## AKR4C9, NADPH-dependent aldo-keto reductase, chloroplastic, Arabidopsis thaliana [Q0PGJ6]

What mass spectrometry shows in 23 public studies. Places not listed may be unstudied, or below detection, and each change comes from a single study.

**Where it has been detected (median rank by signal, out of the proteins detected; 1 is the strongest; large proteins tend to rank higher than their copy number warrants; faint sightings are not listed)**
• cell suspension culture  #680 of 4800 (1 study)
• seedling (Arabidopsis thaliana with Actinacidiphila cocklensis)  #870 of 2400 (1 study)
• seedling (Arabidopsis thaliana with Actinacidiphila bryophytorum)  #960 of 2400 (1 study)
• seed  #1900 of 7800 (1 study)
• seedling  #1800 of 4100 (10 studies, middle half 1300 to 2100)
• shoot  #2300 of 6100 (2 studies, 1600 to 3000)
• dry seed  #1900 of 2800 (1 study)
• whole plant  #2800 of 4900 (3 studies, 2400 to 5200)
• leaf  #2400 of 3700 (1 study)
• root  #3900 of 7300 (2 studies, 3900 to 4000)

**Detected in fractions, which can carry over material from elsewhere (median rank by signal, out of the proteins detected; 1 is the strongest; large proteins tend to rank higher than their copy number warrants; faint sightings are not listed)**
• cell suspension culture, soluble fraction  #1000 of 6000 (1 study)

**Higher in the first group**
• apoplastic fluid from leaves of Arabidopsis thaliana; Albugo candida Nc2 infection (10 days) vs uninfected: 4.6× (n=3)
• seeds of Arabidopsis thaliana accession Cvi-0 vs seeds of Arabidopsis thaliana accession Col-0; Cvi-0 vs Col-0, imbibed seeds, monosomal fraction: 5.3× (n=3)
• seeds of Arabidopsis thaliana accession Cvi-0 vs seeds of Arabidopsis thaliana accession Col-0; Cvi-0 vs Col-0, imbibed seeds, polysomal fraction: 3.3× (n=3)
• seedlings of Arabidopsis thaliana Col-0; 150 mM NaCl for 2 days vs untreated, in Col-0: 15× (n=3)
• seedlings of Arabidopsis thaliana bes1-D mutant; 150 mM NaCl for 2 days vs untreated, in bes1-D: 12× (n=3)
• 12-day-old Arabidopsis thaliana seedlings; snap33-1 mutant vs wild type: 4.7× (n=3)
• whole Arabidopsis thaliana plants; var1-1 mutant vs wild type, under cold stress at 12 °C: 1.7× (n=3)
• Arabidopsis thaliana cell suspension cultures; light-grown vs dark-grown: 2.1× (n=4)
• Arabidopsis thaliana Col-0 plants; nitrogen starvation vs control with nitrogen: 19× (n=4)
• Arabidopsis thaliana plants; carbon starvation vs control with carbon, in atg5 knockout: 2.7× (n=4)
• Arabidopsis thaliana plants; nitrogen starvation vs control with nitrogen, in atg5 knockout: 7.1× (n=4)
• Arabidopsis thaliana plants; carbon starvation vs control with carbon, in atg7 knockout: 1.8× (n=4); this study has 2 more such comparisons

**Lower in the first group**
• seeds of Arabidopsis thaliana accession Col-0; imbibed (48 h) vs freshly harvested seeds, polysomal fraction: 6.8× (n=3)
• seedlings of Arabidopsis thaliana Col-0; gun1-101 clpc1 double mutant (20 days) vs wild type (11 days): 1.7× (n=3)
• axenic Arabidopsis thaliana seedlings grown in vitro for 24 days; chs5 mutant vs Col-0 wild type, both mock-inoculated: 2× (n=3)
• 6-day-old Arabidopsis thaliana Col-0 seedlings; lincomycin vs untreated, in Col-0: 4.1× (n=3)